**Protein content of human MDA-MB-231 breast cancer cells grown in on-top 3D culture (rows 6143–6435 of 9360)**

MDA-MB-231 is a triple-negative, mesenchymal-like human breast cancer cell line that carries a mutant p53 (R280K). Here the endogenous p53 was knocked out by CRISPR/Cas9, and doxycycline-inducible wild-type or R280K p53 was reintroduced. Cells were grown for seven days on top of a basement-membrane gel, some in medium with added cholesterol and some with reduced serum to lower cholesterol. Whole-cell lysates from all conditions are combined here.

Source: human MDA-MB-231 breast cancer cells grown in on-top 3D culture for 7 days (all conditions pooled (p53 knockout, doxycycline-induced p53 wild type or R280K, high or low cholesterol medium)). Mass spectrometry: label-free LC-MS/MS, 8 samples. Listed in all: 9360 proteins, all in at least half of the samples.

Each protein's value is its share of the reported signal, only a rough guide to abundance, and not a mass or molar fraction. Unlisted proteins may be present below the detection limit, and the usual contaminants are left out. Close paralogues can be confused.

Rank	Gene	Name	Amount (ppm)
6143	ARHGAP23	Rho GTPase-activating protein 23	5.3
6144	VPS37B	Vacuolar protein sorting-associated protein 37B	5.3
6145	MAP3K5	Mitogen-activated protein kinase kinase kinase 5	5.3
6146	RUSC1	AP-4 complex accessory subunit RUSC1	5.3
6147	FRA10AC1	Protein FRA10AC1	5.3
6148	MARCHF7	E3 ubiquitin-protein ligase MARCHF7	5.3
6149	ANGPT1	Angiopoietin-1	5.3
6150	SASH1	SAM and SH3 domain-containing protein 1	5.3
6151	LRIG1	Leucine-rich repeats and immunoglobulin-like domains protein 1	5.3
6152	GPN3	GPN-loop GTPase 3	5.2
6153	SEZ6L2	Seizure 6-like protein 2	5.2
6154	DCP2	m7GpppN-mRNA hydrolase	5.2
6155	AMBRA1	Activating molecule in BECN1-regulated autophagy protein 1	5.2
6156	DPH6	Diphthine--ammonia ligase	5.2
6157	F8A1	40-kDa huntingtin-associated protein	5.2
6158	RAD54B	DNA repair and recombination protein RAD54B	5.2
6159	ANKRD11	Ankyrin repeat domain-containing protein 11	5.2
6160	BACH1	Transcription regulator protein BACH1	5.2
6161	SLC35F2	Solute carrier family 35 member F2	5.2
6162	IFT22	Intraflagellar transport protein 22 homolog	5.2
6163	EIF4ENIF1	Eukaryotic translation initiation factor 4E transporter	5.2
6164	GALNT11	Polypeptide N-acetylgalactosaminyltransferase 11	5.2
6165	ZNF316	Zinc finger protein 316	5.2
6166	CAMKK2	Calcium/calmodulin-dependent protein kinase kinase 2	5.2
6167	YBEY	Endoribonuclease YbeY	5.2
6168	DOK1	Docking protein 1	5.2
6169	ASF1B	Histone chaperone ASF1B	5.2
6170	SENP5	Sentrin-specific protease 5	5.2
6171	FURIN	Furin	5.2
6172	DNAJA4	DnaJ homolog subfamily A member 4	5.2
6173	SLC26A6	Solute carrier family 26 member 6	5.2
6174	IREB2	Iron-responsive element-binding protein 2	5.2
6175	ITPRIPL2	Inositol 1,4,5-trisphosphate receptor-interacting protein-like 2	5.2
6176	ACTR6	Actin-related protein 6	5.2
6177	ZNF22	Zinc finger protein 22	5.2
6178	E2F4	Transcription factor E2F4	5.2
6179	PLEKHH3	Pleckstrin homology domain-containing family H member 3	5.2
6180	NOVA2	RNA-binding protein Nova-2	5.2
6181	LHPP	Phospholysine phosphohistidine inorganic pyrophosphate phosphatase	5.2
6182	GTF3C3	General transcription factor 3C polypeptide 3	5.2
6183	ST3GAL2	CMP-N-acetylneuraminate-beta-galactosamide-alpha-2,3-sialyltransferase 2	5.2
6184	INPP1	Inositol polyphosphate 1-phosphatase	5.2
6185	DSTYK	Dual serine/threonine and tyrosine protein kinase	5.2
6186	CHPF	Chondroitin sulfate synthase 2	5.2
6187	GBA2	Non-lysosomal glucosylceramidase	5.1
6188	TAF6L	TAF6-like RNA polymerase II p300/CBP-associated factor-associated factor 65 kDa subunit 6L	5.1
6189	CCNYL1	Cyclin-Y-like protein 1	5.1
6190	FBH1	F-box DNA helicase 1	5.1
6191	PTPRU	Receptor-type tyrosine-protein phosphatase U	5.1
6192	MAML2	Mastermind-like protein 2	5.1
6193	ACTMAP	Actin maturation protease	5.1
6194	IFI44	Interferon-induced protein 44	5.1
6195	FOCAD	Focadhesin	5.1
6196	FAM210B	Protein FAM210B, mitochondrial	5.1
6197	BNIP3L	BCL2/adenovirus E1B 19 kDa protein-interacting protein 3-like	5.1
6198	MTPN	Myotrophin	5.1
6199	BRAF	Serine/threonine-protein kinase B-raf	5.1
6200	PPP1R16A	Protein phosphatase 1 regulatory subunit 16A	5.1
6201	SNCG	Gamma-synuclein	5.1
6202	BRCA1	Breast cancer type 1 susceptibility protein	5.1
6203	LAMA4	Laminin subunit alpha-4	5.1
6204	TBC1D20	TBC1 domain family member 20	5.1
6205	AGAP2	Arf-GAP with GTPase, ANK repeat and PH domain-containing protein 2	5.1
6206	KRIT1	Krev interaction trapped protein 1	5.1
6207	MTFR1L	Mitochondrial fission regulator 1-like	5.1
6208	ADCK5	Uncharacterized aarF domain-containing protein kinase 5	5.1
6209	TMEM126B	Complex I assembly factor TMEM126B, mitochondrial	5.1
6210	DEPTOR	DEP domain-containing mTOR-interacting protein	5.1
6211	NCOA4	Nuclear receptor coactivator 4	5.1
6212	AAGAB	Alpha- and gamma-adaptin-binding protein p34	5.1
6213	AMOTL1	Angiomotin-like protein 1	5
6214	CASC3	Protein CASC3	5
6215	VWA1	von Willebrand factor A domain-containing protein 1	5
6216	PPARG	Peroxisome proliferator-activated receptor gamma	5
6217	PHF21A	PHD finger protein 21A	5
6218	KIAA0513	Uncharacterized protein KIAA0513	5
6219	DNAJC6	Auxilin	5
6220	TMEM115	Transmembrane protein 115	5
6221	LRRC20	Leucine-rich repeat-containing protein 20	5
6222	CDAN1	Codanin-1	5
6223	TMEM181	Transmembrane protein 181	5
6224	CHD9	Chromodomain-helicase-DNA-binding protein 9	5
6225	ABL2	Tyrosine-protein kinase ABL2	5
6226	TNFRSF21	Tumor necrosis factor receptor superfamily member 21	5
6227	ERF	ETS domain-containing transcription factor ERF	5
6228	WWC2	Protein WWC2	5
6229	CHMP2A	Charged multivesicular body protein 2a	5
6230	USP1	Ubiquitin carboxyl-terminal hydrolase 1	5
6231	KLHL22	Kelch-like protein 22	5
6232	RBM4	RNA-binding protein 4	5
6233	HIVEP3	Transcription factor HIVEP3	5
6234	OXNAD1	Oxidoreductase NAD-binding domain-containing protein 1	5
6235	NSMCE1	Non-structural maintenance of chromosomes element 1 homolog	5
6236	ZMYM2	Zinc finger MYM-type protein 2	5
6237	C6orf132	Uncharacterized protein C6orf132	5
6238	ABCC10	ATP-binding cassette sub-family C member 10	5
6239	TREX1	Three-prime repair exonuclease 1	5
6240	RGPD5	RANBP2-like and GRIP domain-containing protein 5/6	5
6241	MTMR3	Phosphatidylinositol-3,5-bisphosphate 3-phosphatase MTMR3	5
6242	LIX1L	LIX1-like protein	5
6243	CRADD	Death domain-containing protein CRADD	5
6244	CINP	Cyclin-dependent kinase 2-interacting protein	5
6245	MEST	Mesoderm-specific transcript homolog protein	4.9
6246	ZCCHC9	Zinc finger CCHC domain-containing protein 9	4.9
6247	PARVA	Alpha-parvin	4.9
6248	NOTCH1	Neurogenic locus notch homolog protein 1	4.9
6249	BLTP1	Bridge-like lipid transfer protein family member 1	4.9
6250	GPAM	Glycerol-3-phosphate acyltransferase 1, mitochondrial	4.9
6251	CEP135	Centrosomal protein of 135 kDa	4.9
6252	EPB41L5	Band 4.1-like protein 5	4.9
6253	ARFGEF3	Brefeldin A-inhibited guanine nucleotide-exchange protein 3	4.9
6254	ALS2	Alsin	4.9
6255	AP1M2	AP-1 complex subunit mu-2	4.9
6256	RGPD3	RanBP2-like and GRIP domain-containing protein 3	4.9
6257	ACOT2	Acyl-coenzyme A thioesterase 2, mitochondrial	4.9
6258	ACD	Adrenocortical dysplasia protein homolog	4.9
6259	MRC2	C-type mannose receptor 2	4.9
6260	NT5C3B	7-methylguanosine phosphate-specific 5'-nucleotidase	4.9
6261	INO80C	INO80 complex subunit C	4.9
6262	ANKRD40	Ankyrin repeat domain-containing protein 40	4.9
6263	SLC9A1	Sodium/hydrogen exchanger 1	4.9
6264	NSUN6	tRNA (cytosine(72)-C(5))-methyltransferase NSUN6	4.9
6265	LCMT1	Leucine carboxyl methyltransferase 1	4.9
6266	MAMDC2	MAM domain-containing protein 2	4.9
6267	PMS2	Mismatch repair endonuclease PMS2	4.9
6268	CHM	Rab proteins geranylgeranyltransferase component A 1	4.9
6269	SLC25A51	Mitochondrial nicotinamide adenine dinucleotide transporter SLC25A51	4.9
6270	NUDT14	Uridine diphosphate glucose pyrophosphatase NUDT14	4.9
6271	PUS3	tRNA pseudouridine(38/39) synthase	4.9
6272	DHRS4	Dehydrogenase/reductase SDR family member 4	4.9
6273	FBXO30	F-box only protein 30	4.9
6274	EVI5L	EVI5-like protein	4.9
6275	PHC3	Polyhomeotic-like protein 3	4.9
6276	GANC	Neutral alpha-glucosidase C	4.9
6277	ESRRA	Steroid hormone receptor ERR1	4.9
6278	BUB1	Mitotic checkpoint serine/threonine-protein kinase BUB1	4.8
6279	AMZ2	Archaemetzincin-2	4.8
6280	PANK2	Pantothenate kinase 2, mitochondrial	4.8
6281	IFRD1	Interferon-related developmental regulator 1	4.8
6282	TRPC4AP	Short transient receptor potential channel 4-associated protein	4.8
6283	SERAC1	Protein SERAC1	4.8
6284	MARCHF6	E3 ubiquitin-protein ligase MARCHF6	4.8
6285	PFKFB3	6-phosphofructo-2-kinase/fructose-2,6-bisphosphatase 3	4.8
6286	DLG3	Disks large homolog 3	4.8
6287	PRXL2B	Prostamide/prostaglandin F synthase	4.8
6288	MYORG	Myogenesis-regulating glycosidase	4.8
6289	CDC34	Ubiquitin-conjugating enzyme E2 R1	4.8
6290	GPSM1	G-protein-signaling modulator 1	4.8
6291	PAN2	PAN2-PAN3 deadenylation complex catalytic subunit PAN2	4.8
6292	LYRM2	LYR motif-containing protein 2	4.8
6293	TIMP2	Metalloproteinase inhibitor 2	4.8
6294	LMTK2	Serine/threonine-protein kinase LMTK2	4.8
6295	ZCCHC4	rRNA N(6)-adenosine-methyltransferase ZCCHC4	4.8
6296	TXNRD3	Thioredoxin reductase 3	4.8
6297	PCTP	Phosphatidylcholine transfer protein	4.8
6298	SENP2	Sentrin-specific protease 2	4.8
6299	PSTPIP2	Proline-serine-threonine phosphatase-interacting protein 2	4.8
6300	MYSM1	Deubiquitinase MYSM1	4.8
6301	GRK5	G protein-coupled receptor kinase 5	4.8
6302	ANGPTL2	Angiopoietin-related protein 2	4.8
6303	ZER1	Protein zer-1 homolog	4.8
6304	RPS6KA5	Ribosomal protein S6 kinase alpha-5	4.8
6305	CPVL	Probable serine carboxypeptidase CPVL	4.8
6306	RNF170	E3 ubiquitin-protein ligase RNF170	4.8
6307	NKAPD1	Uncharacterized protein NKAPD1	4.8
6308	FAM107B	Protein FAM107B	4.8
6309	SVIP	Small VCP/p97-interacting protein	4.8
6310	VIPR1	Vasoactive intestinal polypeptide receptor 1	4.8
6311	ZSCAN26	Zinc finger and SCAN domain-containing protein 26	4.8
6312	PMM1	Phosphomannomutase 1	4.8
6313	ZDHHC6	Palmitoyltransferase ZDHHC6	4.7
6314	BCL2L12	Bcl-2-like protein 12	4.7
6315	RAB17	Ras-related protein Rab-17	4.7
6316	TNRC6A	Trinucleotide repeat-containing gene 6A protein	4.7
6317	RCCD1	RCC1 domain-containing protein 1	4.7
6318	EXT1	Exostosin-1	4.7
6319	ASXL2	Putative Polycomb group protein ASXL2	4.7
6320	FKBPL	FK506-binding protein-like	4.7
6321	PTGR3	Prostaglandin reductase 3	4.7
6322	SUOX	Sulfite oxidase, mitochondrial	4.7
6323	FASTKD3	FAST kinase domain-containing protein 3, mitochondrial	4.7
6324	SKA3	Spindle and kinetochore-associated protein 3	4.7
6325	ICE1	Little elongation complex subunit 1	4.7
6326	COMMD6	COMM domain-containing protein 6	4.7
6327	GNAQ	Guanine nucleotide-binding protein G(q) subunit alpha	4.7
6328	RNF25	E3 ubiquitin-protein ligase RNF25	4.7
6329	ZZZ3	ZZ-type zinc finger-containing protein 3	4.7
6330	SMAD5	Mothers against decapentaplegic homolog 5	4.7
6331	ABCA5	Cholesterol transporter ABCA5	4.7
6332	SNX11	Sorting nexin-11	4.7
6333	CHST12	Carbohydrate sulfotransferase 12	4.7
6334	XPR1	Solute carrier family 53 member 1	4.7
6335	RLIG1	RNA ligase 1	4.7
6336	NEK6	Serine/threonine-protein kinase Nek6	4.7
6337	GDAP2	Ganglioside-induced differentiation-associated protein 2	4.7
6338	PAPOLG	Poly(A) polymerase gamma	4.7
6339	RAB11FIP2	Rab11 family-interacting protein 2	4.7
6340	TAF10	Transcription initiation factor TFIID subunit 10	4.7
6341	ZNF106	Zinc finger protein 106	4.7
6342	PHKA2	Phosphorylase b kinase regulatory subunit alpha, liver isoform	4.7
6343	DCTN6	Dynactin subunit 6	4.7
6344	ZKSCAN8	Zinc finger protein with KRAB and SCAN domains 8	4.7
6345	CARMIL2	Capping protein, Arp2/3 and myosin-I linker protein 2	4.7
6346	WDTC1	WD and tetratricopeptide repeats protein 1	4.7
6347	CCNT2	Cyclin-T2	4.7
6348	UNC13B	Protein unc-13 homolog B	4.6
6349	RPL11	Large ribosomal subunit protein uL5	4.6
6350	ARL5B	ADP-ribosylation factor-like protein 5B	4.6
6351	DTX2	Probable E3 ubiquitin-protein ligase DTX2	4.6
6352	RCHY1	RING finger and CHY zinc finger domain-containing protein 1	4.6
6353	IDS	Iduronate 2-sulfatase	4.6
6354	MED28	Mediator of RNA polymerase II transcription subunit 28	4.6
6355	DNLZ	DNL-type zinc finger protein	4.6
6356	BUD23	18S rRNA (guanine-N(7))-methyltransferase	4.6
6357	SIK2	Serine/threonine-protein kinase SIK2	4.6
6358	ERCC6	DNA excision repair protein ERCC-6	4.6
6359	SAMD9L	Sterile alpha motif domain-containing protein 9-like	4.6
6360	KIF16B	Kinesin-like protein KIF16B	4.6
6361	POLD4	DNA polymerase delta subunit 4	4.6
6362	ADNP2	Activity-dependent neuroprotector homeobox protein 2	4.6
6363	GDA	Guanine deaminase	4.6
6364	PIAS1	E3 SUMO-protein ligase PIAS1	4.6
6365	MTF2	Metal-response element-binding transcription factor 2	4.6
6366	TTF2	Transcription termination factor 2	4.6
6367	PKN3	Serine/threonine-protein kinase N3	4.6
6368	PLCD3	1-phosphatidylinositol 4,5-bisphosphate phosphodiesterase delta-3	4.6
6369	LRIG2	Leucine-rich repeats and immunoglobulin-like domains protein 2	4.6
6370	MBNL1	Muscleblind-like protein 1	4.6
6371	TIAM1	Rho guanine nucleotide exchange factor TIAM1	4.6
6372	TMEM135	Transmembrane protein 135	4.6
6373	ARL14EP	ARL14 effector protein	4.6
6374	YJU2B	Probable splicing factor YJU2B	4.6
6375	CYTH1	Cytohesin-1	4.5
6376	PPIP5K1	Inositol hexakisphosphate and diphosphoinositol-pentakisphosphate kinase 1	4.5
6377	PUSL1	tRNA pseudouridine synthase-like 1	4.5
6378	FAIM	Fas apoptotic inhibitory molecule 1	4.5
6379	PAK3	Serine/threonine-protein kinase PAK 3	4.5
6380	SNX24	Sorting nexin-24	4.5
6381	TRMT112	Multifunctional methyltransferase subunit TRM112-like protein	4.5
6382	IFT27	Intraflagellar transport protein 27 homolog	4.5
6383	NHEJ1	Non-homologous end-joining factor 1	4.5
6384	CDCA2	Cell division cycle-associated protein 2	4.5
6385	FBXL15	F-box/LRR-repeat protein 15	4.5
6386	DDHD2	Triacylglycerol hydrolase DDHD2	4.5
6387	CPNE2	Copine-2	4.5
6388	ADISSP	Adipose-secreted signaling protein	4.5
6389	UBE2J2	Ubiquitin-conjugating enzyme E2 J2	4.5
6390	CXCL1	Growth-regulated alpha protein	4.5
6391	ERCC1	DNA excision repair protein ERCC-1	4.5
6392	ZNRF2	E3 ubiquitin-protein ligase ZNRF2	4.5
6393	CD274	Programmed cell death 1 ligand 1	4.5
6394	ATN1	Atrophin-1	4.5
6395	TAF8	Transcription initiation factor TFIID subunit 8	4.5
6396	HSD3B7	3 beta-hydroxysteroid dehydrogenase type 7	4.5
6397	PLEKHG5	Pleckstrin homology domain-containing family G member 5	4.5
6398	GOSR2	Golgi SNAP receptor complex member 2	4.5
6399	VASN	Vasorin	4.5
6400	CENPI	Centromere protein I	4.5
6401	BIRC2	Baculoviral IAP repeat-containing protein 2	4.5
6402	SORBS1	Sorbin and SH3 domain-containing protein 1	4.5
6403	PKMYT1	Membrane-associated tyrosine- and threonine-specific cdc2-inhibitory kinase	4.5
6404	ZEB1	Zinc finger E-box-binding homeobox 1	4.4
6405	CNBP	CCHC-type zinc finger nucleic acid binding protein	4.4
6406	MAP2K7	Dual specificity mitogen-activated protein kinase kinase 7	4.4
6407	ADAMTSL4	ADAMTS-like protein 4	4.4
6408	WDR4	tRNA (guanine-N(7)-)-methyltransferase non-catalytic subunit WDR4	4.4
6409	GTPBP3	5-taurinomethyluridine-[tRNA] synthase subunit GTPB3, mitochondrial	4.4
6410	CENPH	Centromere protein H	4.4
6411	SREBF2	Sterol regulatory element-binding protein 2	4.4
6412	P4HTM	Transmembrane prolyl 4-hydroxylase	4.4
6413	PAAT	ATPase PAAT	4.4
6414	KIF18A	Kinesin-like protein KIF18A	4.4
6415	ERGIC2	Endoplasmic reticulum-Golgi intermediate compartment protein 2	4.4
6416	RTN4RL2	Reticulon-4 receptor-like 2	4.4
6417	PRELID1	PRELI domain-containing protein 1, mitochondrial	4.4
6418	NFIL3	Nuclear factor interleukin-3-regulated protein	4.4
6419	PRTFDC1	Phosphoribosyltransferase domain-containing protein 1	4.4
6420	ILRUN	Protein ILRUN	4.4
6421	NUDT15	Nucleotide triphosphate diphosphatase NUDT15	4.4
6422	DIPK1A	Divergent protein kinase domain 1A	4.4
6423	TOMM40L	Mitochondrial import receptor subunit TOM40B	4.4
6424	MTHFS	5-formyltetrahydrofolate cyclo-ligase	4.4
6425	LATS1	Serine/threonine-protein kinase LATS1	4.4
6426	TTC33	Tetratricopeptide repeat protein 33	4.4
6427	DCAF5	DDB1- and CUL4-associated factor 5	4.4
6428	BOK	Bcl-2-related ovarian killer protein	4.4
6429	FBLIM1	Filamin-binding LIM protein 1	4.3
6430	APTX	Aprataxin	4.3
6431	ANKH	Mineralization regulator ANKH	4.3
6432	C1orf50	Uncharacterized protein C1orf50	4.3
6433	SNX16	Sorting nexin-16	4.3
6434	GMCL1	Germ cell-less protein-like 1	4.3
6435	AP4E1	AP-4 complex subunit epsilon-1	4.3